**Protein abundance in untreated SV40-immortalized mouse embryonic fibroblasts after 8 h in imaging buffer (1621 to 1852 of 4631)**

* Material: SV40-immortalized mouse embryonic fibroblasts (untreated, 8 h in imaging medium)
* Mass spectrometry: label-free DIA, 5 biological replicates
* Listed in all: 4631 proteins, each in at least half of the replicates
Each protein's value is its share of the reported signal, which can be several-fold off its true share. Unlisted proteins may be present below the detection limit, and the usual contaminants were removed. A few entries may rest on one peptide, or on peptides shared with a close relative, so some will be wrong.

1621. Rpl22l1 | 54 ppm
1622. Timm50 | 53 ppm
1623. Polr2e | 53 ppm
1624. Hnrnpul1 | 53 ppm
1625. Nup35 | 53 ppm
1626. Ik | 53 ppm
1627. Klc1 | 53 ppm
1628. Esf1 | 53 ppm
1629. Adam10 | 53 ppm
1630. Ctnnbl1 | 53 ppm
1631. Arl1 | 53 ppm
1632. Pelp1 | 53 ppm
1633. Fis1 | 53 ppm
1634. Pdk1 | 53 ppm
1635. Nudcd1 | 53 ppm
1636. Stk24 | 53 ppm
1637. Gss | 53 ppm
1638. Myadm | 53 ppm
1639. Igbp1 | 53 ppm
1640. Ndufs8 | 53 ppm
1641. Ampd2 | 53 ppm
1642. Far1 | 53 ppm
1643. Tmem214 | 52 ppm
1644. Prpf4 | 52 ppm
1645. Tubg1 | 52 ppm
1646. Pycr3 | 52 ppm
1647. Metap1 | 52 ppm
1648. Rpa3 | 52 ppm
1649. Nol6 | 52 ppm
1650. Adprh | 52 ppm
1651. Ugp2 | 52 ppm
1652. Smg1 | 52 ppm
1653. Ncstn | 52 ppm
1654. Faf1 | 52 ppm
1655. Cnbp | 52 ppm
1656. Isca2 | 51 ppm
1657. Cul2 | 51 ppm
1658. Tmem33 | 51 ppm
1659. Ap2a1 | 51 ppm
1660. Msmo1 | 51 ppm
1661. Cobll1 | 51 ppm
1662. Ankle2 | 51 ppm
1663. Pgm1 | 51 ppm
1664. Nip7 | 51 ppm
1665. Ppp6r3 | 51 ppm
1666. Ccnt1 | 51 ppm
1667. Cdc16 | 51 ppm
1668. Magt1 | 51 ppm
1669. Nudt9 | 51 ppm
1670. Cops7a | 51 ppm
1671. Glb1 | 51 ppm
1672. Nit2 | 51 ppm
1673. Nifk | 51 ppm
1674. Nucb2 | 51 ppm
1675. Snx27 | 51 ppm
1676. Rala | 51 ppm
1677. Rheb | 51 ppm
1678. Bak1 | 51 ppm
1679. Mrps27 | 51 ppm
1680. Cisd2 | 50 ppm
1681. Trip10 | 50 ppm
1682. Pus1 | 50 ppm
1683. Aatf | 50 ppm
1684. Zc3h15 | 50 ppm
1685. Apmap | 50 ppm
1686. Gns | 50 ppm
1687. Uba3 | 50 ppm
1688. Utp6 | 50 ppm
1689. Faf2 | 50 ppm
1690. Vps4b | 50 ppm
1691. Baiap2 | 50 ppm
1692. Cpsf3 | 50 ppm
1693. Atp6v0a1 | 50 ppm
1694. Eloa | 49 ppm
1695. Rfc3 | 49 ppm
1696. Sun1 | 49 ppm
1697. Mri1 | 49 ppm
1698. Dnph1 | 49 ppm
1699. Poldip2 | 49 ppm
1700. Nudt5 | 49 ppm
1701. Ubxn4 | 49 ppm
1702. Myo1b | 49 ppm
1703. Nfic | 49 ppm
1704. Rps19bp1 | 49 ppm
1705. Ndufb4 | 49 ppm
1706. Cdc42bpb | 49 ppm
1707. Thoc5 | 49 ppm
1708. Ufm1 | 49 ppm
1709. Cnpy4 | 49 ppm
1710. Tra2a | 49 ppm
1711. Akap8 | 49 ppm
1712. Reps1 | 48 ppm
1713. Fam98b | 48 ppm
1714. Hells | 48 ppm
1715. Cbr1 | 48 ppm
1716. Slc25a1 | 48 ppm
1717. Mob1b/Mob1a | 48 ppm
1718. Lsm6 | 48 ppm
1719. Utp18 | 48 ppm
1720. Ddah2 | 48 ppm
1721. Gng12 | 48 ppm
1722. Fkbp5 | 48 ppm
1723. Txndc17 | 48 ppm
1724. Tns3 | 48 ppm
1725. Ube3c | 48 ppm
1726. Cpsf7 | 48 ppm
1727. Ndufc2 | 48 ppm
1728. Ano6 | 48 ppm
1729. Trnt1 | 48 ppm
1730. Phf5a | 48 ppm
1731. Map4k5 | 47 ppm
1732. Scp2 | 47 ppm
1733. Abcc1 | 47 ppm
1734. Pcyt1a | 47 ppm
1735. Adh7 | 47 ppm
1736. Sec61g | 47 ppm
1737. Pigt | 47 ppm
1738. Anapc4 | 47 ppm
1739. Klc2 | 47 ppm
1740. Scamp3 | 47 ppm
1741. Ppan | 47 ppm
1742. Mcmbp | 47 ppm
1743. Sntb2 | 47 ppm
1744. Ptgs2 | 47 ppm
1745. Slc7a1 | 47 ppm
1746. Pitpna | 47 ppm
1747. RO60 | 47 ppm
1748. Col6a1 | 46 ppm
1749. Washc5 | 46 ppm
1750. Anapc1 | 46 ppm
1751. Pgam5 | 46 ppm
1752. Marcksl1 | 46 ppm
1753. Nfkb2 | 46 ppm
1754. Ankfy1 | 46 ppm
1755. Ptbp3 | 46 ppm
1756. Hook3 | 46 ppm
1757. Ppm1f | 46 ppm
1758. Nemf | 46 ppm
1759. Seh1l | 46 ppm
1760. Mfge8 | 46 ppm
1761. Pmm2 | 46 ppm
1762. Cmtr1 | 46 ppm
1763. Yap1 | 46 ppm
1764. Pafah1b3 | 45 ppm
1765. Twf2 | 45 ppm
1766. Bcas2 | 45 ppm
1767. Efcc1 | 45 ppm
1768. Strn | 45 ppm
1769. Ssr3 | 45 ppm
1770. Lss | 45 ppm
1771. Arf5 | 45 ppm
1772. Usp10 | 45 ppm
1773. Dad1 | 45 ppm
1774. Plcb3 | 45 ppm
1775. Rab3gap2 | 45 ppm
1776. Ghitm | 45 ppm
1777. Yars2 | 45 ppm
1778. Supt6h | 45 ppm
1779. Atp5f1e | 45 ppm
1780. Ssbp1 | 45 ppm
1781. Nol11 | 45 ppm
1782. Srpk1 | 44 ppm
1783. Rab34 | 44 ppm
1784. Mrps17 | 44 ppm
1785. Pdk3 | 44 ppm
1786. Atp6v0c | 44 ppm
1787. Acsl1 | 44 ppm
1788. Nup43 | 44 ppm
1789. Gfus | 44 ppm
1790. Myo1e | 44 ppm
1791. Ndufa8 | 44 ppm
1792. Washc4 | 44 ppm
1793. Eif2b1 | 44 ppm
1794. Sf3b5 | 44 ppm
1795. Plxnb2 | 44 ppm
1796. Ppp1cc | 44 ppm
1797. Skic8 | 44 ppm
1798. Pkn2 | 44 ppm
1799. Bpnt1 | 44 ppm
1800. Sh3bgrl3 | 44 ppm
1801. Nmral1 | 44 ppm
1802. Brms1l | 44 ppm
1803. Add1 | 44 ppm
1804. Hgs | 43 ppm
1805. Gstz1 | 43 ppm
1806. Dohh | 43 ppm
1807. Pogz | 43 ppm
1808. Cd2ap | 43 ppm
1809. Glyr1 | 43 ppm
1810. Rai14 | 43 ppm
1811. Stau1 | 43 ppm
1812. Pnpt1 | 43 ppm
1813. Galnt2 | 43 ppm
1814. Ap2s1 | 43 ppm
1815. Tmem263 | 43 ppm
1816. Clasp1 | 43 ppm
1817. Dlg1 | 43 ppm
1818. Slc16a1 | 43 ppm
1819. Ubqln4 | 43 ppm
1820. Palm | 43 ppm
1821. Emc2 | 42 ppm
1822. Galnt7 | 42 ppm
1823. Tsnax | 42 ppm
1824. Hmgn5 | 42 ppm
1825. Opa1 | 42 ppm
1826. Degs1 | 42 ppm
1827. Wdr18 | 42 ppm
1828. Map7d1 | 42 ppm
1829. Leo1 | 42 ppm
1830. Prim1 | 42 ppm
1831. Nup37 | 42 ppm
1832. Gigyf2 | 42 ppm
1833. Tjp1 | 42 ppm
1834. Asl | 42 ppm
1835. Mbd3 | 42 ppm
1836. Zfr | 42 ppm
1837. Cbx1 | 42 ppm
1838. Ctsz | 42 ppm
1839. Brox | 42 ppm
1840. Eps8 | 42 ppm
1841. Elac2 | 42 ppm
1842. Apbb1ip | 42 ppm
1843. Nfkb1 | 42 ppm
1844. Prpsap2 | 42 ppm
1845. Lrrc58 | 42 ppm
1846. Ostf1 | 42 ppm
1847. Nt5dc3 | 42 ppm
1848. Dync1li2 | 41 ppm
1849. P10404 (MLV-related proviral Env polyprotein) | 41 ppm
1850. Snx7 | 41 ppm
1851. Map2k3 | 41 ppm
1852. Emc3 | 41 ppm